KNSTRN (Small kinetochore-associated protein) in Homo sapiens [Q9Y448] (entries 1 to 177 of 355)

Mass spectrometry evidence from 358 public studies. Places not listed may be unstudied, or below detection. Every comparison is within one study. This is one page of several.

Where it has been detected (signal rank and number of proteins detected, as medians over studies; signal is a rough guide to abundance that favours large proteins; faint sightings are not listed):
• OVCAR-8 cells: rank 1400 of 6600 (1 study)
• IMR-90 cells: rank 1500 of 7500 (1 study)
• cancer cell lines: rank 1800 of 6900 (2 studies, 1500 to 2000)
• prostate cancer cells: rank 1800 of 7100 (3 studies, 620 to 3400)
• 2-cell embryo: rank 1700 of 6100 (1 study)
• germinal vesicle oocytes: rank 1700 of 6000 (1 study)
• HCT-15 cells: rank 1800 of 5900 (2 studies, 690 to 2800)
• HaCaT cells (Homo sapiens with Human alphaherpesvirus 1): rank 1800 of 5800 (1 study)
• HAP1 cells: rank 2000 of 7100 (10 studies, middle half 1900 to 2400)
• lymphoma cell lines: rank 2400 of 9100 (1 study)
• NCI-H1975 cells: rank 2300 of 7900 (1 study)
• MFM223 and MDA-MB-231 cells: rank 2200 of 6900 (1 study)
• Flp-In T-REx 293 cells: rank 2500 of 8300 (1 study)
• sperm: rank 1900 of 4500 (4 studies, 1200 to 2500)
• T-ALL cells: rank 2500 of 7500 (1 study)
• EGI-1 cells: rank 2200 of 5800 (1 study)
• OCI-AML3 cells: rank 1600 of 2900 (1 study)
• LPS141 cells: rank 2400 of 6600 (1 study)
• UM-UC-3 cells: rank 2200 of 5200 (1 study)
• HL-60 cells: rank 2100 of 4800 (2 studies, 2000 to 2300)
• HMC3 cells: rank 2700 of 8100 (2 studies, 2700 to 2800)
• BLM cells: rank 2700 of 7700 (1 study)
• OCI-Ly1 cells: rank 2800 of 7900 (1 study)
• 1321N1 cells: rank 3200 of 11000 (1 study)
• HaCaT cells: rank 2900 of 8400 (3 studies, 1600 to 3200)
• A375 cells: rank 2500 of 6200 (7 studies, 460 to 3400)
• Patu-T cells: rank 1600 of 2800 (1 study)
• PANC-1 and stellate cell co-culture: rank 1500 of 2200 (1 study)
• Panc-1 cells: rank 2500 of 6200 (6 studies, 1200 to 2800)
• SW480 cells: rank 2700 of 7400 (6 studies, 2100 to 3000)
• BeWo b30 cells: rank 2000 of 4000 (1 study)
• KM12 cells: rank 2600 of 6700 (1 study)
• BT-549 cells: rank 2800 of 7500 (1 study)
• 1BR3-hTERT cells: rank 2800 of 7400 (1 study)
• K562 cells: rank 2700 of 6900 (16 studies, middle half 2400 to 3100)
• AC16 cells: rank 2700 of 6500 (2 studies, 2100 to 3200)
• Flp-In 293 cells: rank 2900 of 7700 (1 study)
• hematopoietic stem cells: rank 2000 of 3500 (1 study)
• 22Rv1 cells: rank 2600 of 6000 (3 studies, 2000 to 3300)
• giant cell tumor of bone cells: rank 2800 of 7000 (1 study)
• U937 cells: rank 2400 of 5100 (4 studies, 1300 to 3500)
• neural stem cells: rank 3100 of 8400 (2 studies, 2300 to 4000)
• SK-MEL-147 cells: rank 3100 of 8000 (1 study)
• cultured breast cell line: rank 2900 of 6900 (1 study)
• osteosarcoma cells: rank 2900 of 7100 (1 study)
• H441 cells: rank 3100 of 7700 (2 studies, 2800 to 3400)
• Jurkat cells: rank 2900 of 6800 (11 studies, middle half 2300 to 3400)
• SW1990 cells: rank 3000 of 7000 (1 study)
• trophectoderm-like cells: rank 3300 of 8600 (1 study)
• OCI cells: rank 1900 of 2900 (1 study)
• Mast97 cells: rank 3400 of 8700 (1 study)
• K029A cells: rank 2900 of 6600 (1 study)
• RKO cells: rank 2900 of 6100 (4 studies, 1500 to 3700)
• MAST109 cells: rank 3400 of 8700 (1 study)
• MDA-MB-231 cells: rank 2800 of 5700 (13 studies, middle half 2600 to 3800)
• HK-2 cells (Homo sapiens with Severe acute respiratory syndrome coronavirus 2): rank 2400 of 4300 (1 study)
• Huh7 cells (Homo sapiens with SARS coronavirus): rank 3000 of 6500 (1 study)
• HUVEC-CS cells: rank 2800 of 5900 (1 study)
• HEK293A cells: rank 2500 of 4400 (1 study)
• epithelial cells: rank 2000 of 2900 (1 study)
• DU145 cells: rank 3000 of 6200 (2 studies)
• Ramos cells: rank 3100 of 6600 (3 studies, 2800 to 4500)
• SQ20B cells: rank 2200 of 3200 (1 study)
• JJN-3 cells: rank 3600 of 8400 (1 study)
• RC-K8 cells: rank 3500 of 7800 (1 study)
• H1299 cells: rank 3400 of 7500 (2 studies, 1800 to 5000)
• HEK293T cells: rank 3300 of 7100 (18 studies, middle half 2700 to 4000)
• MDA-MB-231-LM2 cells: rank 2900 of 5600 (1 study)
• A431 cells: rank 3500 of 8000 (2 studies, 3200 to 3900)
• Huh7 cells: rank 3500 of 7900 (6 studies, 2200 to 5100)
• BT-20 cells: rank 3600 of 8100 (1 study)
• iPS cells: rank 3400 of 7100 (2 studies, 2900 to 3800)
• GP2d cells: rank 3100 of 6200 (1 study)
• embryoid bodies: rank 3400 of 7200 (1 study)
• GSC456 glioblastoma stem cells: rank 3400 of 7000 (1 study)
• EA.hy926 cells: rank 3600 of 7900 (2 studies, 3400 to 3800)
• MIA PaCa-2 cells: rank 3300 of 6500 (6 studies, 2100 to 4700)
• Ewing sarcoma cells: rank 3500 of 7300 (1 study)
• Huh7 cells (Homo sapiens with MERS coronavirus): rank 3400 of 6900 (1 study)
• KM12SM cells: rank 3300 of 6700 (1 study)
• AC16 cells (Homo sapiens with Severe acute respiratory syndrome coronavirus 2): rank 2700 of 4400 (1 study)
• LP-1 cells: rank 3700 of 8100 (1 study)
• NCI-H2030 cells: rank 3600 of 7900 (1 study)
• Huh7 cells (Homo sapiens with Severe acute respiratory syndrome coronavirus 2): rank 3600 of 7600 (1 study)
• 293T cells (Homo sapiens with Severe acute respiratory syndrome coronavirus 2): rank 3600 of 7600 (1 study)
• induced pluripotent stem cells: rank 3600 of 7800 (9 studies, middle half 3200 to 3700)
• 293T cells: rank 3600 of 7600 (1 study)
• iPSC-derived cardiomyocyte differentiation culture: rank 2700 of 4400 (1 study)
• MD55A3 cells: rank 3600 of 7700 (1 study)
• T24 cells: rank 3600 of 7700 (2 studies, 2500 to 4700)
• U2OS cells: rank 3600 of 7400 (9 studies, middle half 2800 to 3700)
• embryonic stem cells: rank 4000 of 9000 (3 studies, 1900 to 4300)
• HEK293 Flp-In cells: rank 3900 of 8400 (1 study)
• LNCaP cells: rank 3400 of 6700 (3 studies, 2700 to 3700)
• LX-2 cells: rank 3600 of 7300 (2 studies, 2600 to 4600)
• HEK293 cells: rank 3600 of 7100 (27 studies, middle half 2500 to 3900)
• fibroblasts: rank 3700 of 7500 (2 studies, 3400 to 3900)
• THP-1 cells: rank 3400 of 6200 (5 studies, 2400 to 3900)
• SUM159PT cells: rank 3300 of 6000 (4 studies, 1800 to 4000)
• T-REx-293 cells: rank 3600 of 7100 (2 studies, 3400 to 3800)
• BE(2)-C cells: rank 3700 of 7400 (1 study)
• BT-474 cells: rank 3400 of 6100 (3 studies, 3300 to 3900)
• H460 cells: rank 3500 of 6500 (1 study)
• MEG-01 cells: rank 3700 of 7400 (1 study)
• MM.1S cells: rank 3600 of 7000 (3 studies, 3400 to 4800)
• T47D cells: rank 3200 of 5300 (2 studies, 2800 to 3500)
• Panc 10.05 cells: rank 3200 of 5500 (1 study)
• SNU-C5 cells: rank 3900 of 8000 (1 study)
• SNU-C5 cells (Homo sapiens with Escherichia coli): rank 4200 of 9100 (1 study)
• HCT116 cells: rank 3600 of 6700 (15 studies, middle half 2900 to 3700)
• ovarian clear cell carcinoma cells: rank 3500 of 6100 (1 study)
• NALM-6 cells: rank 4000 of 8100 (1 study)
• bone marrow mesenchymal stem cells: rank 3800 of 7100 (1 study)
• KBM-7 cells: rank 3900 of 7500 (1 study)
• testis: rank 3400 of 5700 (1 study)
• Merkel cell carcinoma xenograft tumor (Homo sapiens with Mus musculus): rank 4700 of 11000 (1 study)
• LM2 cells: rank 3900 of 7400 (1 study)
• DLD-1 cells: rank 4400 of 9300 (2 studies, 4100 to 4600)
• A549 cells (Homo sapiens with Simian adenovirus Y25 with Severe acute respiratory syndrome coronavirus 2): rank 3600 of 6400 (1 study)
• stem cell-derived islets: rank 3100 of 4700 (1 study)
• SK-MEL-2 cells: rank 3700 of 6600 (1 study)
• SK-N-BE(2) cells: rank 4000 of 7600 (1 study)
• cancer-associated fibroblasts: rank 3700 of 6400 (1 study)
• U1 cells (Homo sapiens with Human immunodeficiency virus 1): rank 3700 of 6400 (1 study)
• SNU-423 cells: rank 3700 of 6600 (1 study)
• fibroblasts (Homo sapiens with Murine respirovirus): rank 3900 of 7300 (1 study)
• HT-29 cells: rank 4200 of 8300 (4 studies, 2900 to 5100)
• VL-17A cells: rank 3600 of 6100 (1 study)
• SK-MEL-239 cells: rank 3200 of 4700 (1 study)
• Hep3B2.1-7 cells: rank 3800 of 6600 (1 study)
• hTERT RPE-1 cells: rank 4200 of 7800 (2 studies, 3800 to 4600)
• gastric cancer cell lines: rank 4100 of 7500 (1 study)
• A549 cells: rank 4100 of 7500 (12 studies, middle half 2900 to 4800)
• osteoblasts: rank 4000 of 7100 (1 study)
• SW620 cells: rank 4100 of 7300 (2 studies, 4000 to 4200)
• SH-SY5Y cells: rank 4600 of 9000 (6 studies, 2800 to 5300)
• HepG2 cells: rank 4400 of 8200 (3 studies, 4200 to 5800)
• A2780 cells: rank 4200 of 7600 (2 studies, 4000 to 4400)
• A375R cells: rank 3700 of 5600 (1 study)
• A549-ACE2 cells: rank 3900 of 6300 (1 study)
• SKOV3-IP1 cells: rank 3900 of 6300 (1 study)
• GAMG cells: rank 4200 of 7400 (1 study)
• HPAC cells: rank 3900 of 6100 (1 study)
• NCI-H929 cells: rank 4600 of 8500 (1 study)
• HT-1080 cells: rank 4700 of 8900 (1 study)
• MEL202 R625G-DEG cells: rank 4400 of 7900 (1 study)
• PEO1 cells: rank 3900 of 6300 (1 study)
• Caco-2 cells (Homo sapiens with Severe acute respiratory syndrome coronavirus 2): rank 4000 of 6300 (2 studies, 3400 to 4600)
• SNU-387 cells: rank 4000 of 6300 (2 studies, 3100 to 4900)
• NCI-H660 cells: rank 4900 of 9500 (1 study)
• PC-3 cells: rank 4400 of 7500 (5 studies, 2500 to 4700)
• neural progenitor cells: rank 4400 of 7500 (2 studies, 4200 to 4700)
• hESC-derived organoids: rank 4400 of 7200 (1 study)
• A549-ACE2 cells (Homo sapiens with Severe acute respiratory syndrome coronavirus 2): rank 4100 of 6300 (1 study)
• MOLT-4 cells: rank 4100 of 6100 (1 study)
• OECM-1 cells: rank 4300 of 6700 (1 study)
• OPM-2 cells: rank 4700 of 8100 (1 study)
• A-498 cells: rank 4500 of 7400 (1 study)
• KCNR cells: rank 4900 of 8700 (1 study)
• Caco-2 cells: rank 4500 of 7100 (2 studies)
• A549 cells (Homo sapiens with Influenza A virus): rank 4900 of 8600 (1 study)
• MDA-MB-468 cells: rank 5000 of 8800 (2 studies, 4100 to 5900)
• iPSC-derived cardiomyocytes: rank 5700 of 11000 (1 study)
• SEM cells: rank 4900 of 8100 (1 study)
• glioblastoma cells: rank 5100 of 8700 (2 studies, 3700 to 6500)
• colon organoids: rank 4800 of 7500 (1 study)
• LS180 cells: rank 5800 of 11000 (1 study)
• LS1034 cells: rank 4900 of 7900 (1 study)
• TT cells: rank 5000 of 8100 (1 study)
• MelJuSo cells: rank 4600 of 6700 (1 study)
• SU.86.86 cells: rank 5000 of 7900 (1 study)
• foreskin fibroblasts: rank 4800 of 7200 (1 study)
• cultured cancer cells: rank 5200 of 8300 (1 study)
• MCF-7 cells: rank 5000 of 7900 (8 studies, middle half 4700 to 5300)
• MV4-11 cells: rank 4900 of 7400 (3 studies, 3000 to 6400)
• HFFF-TERT fibroblasts: rank 4800 of 7000 (1 study)
• KYSE-270 cells: rank 5300 of 8300 (1 study)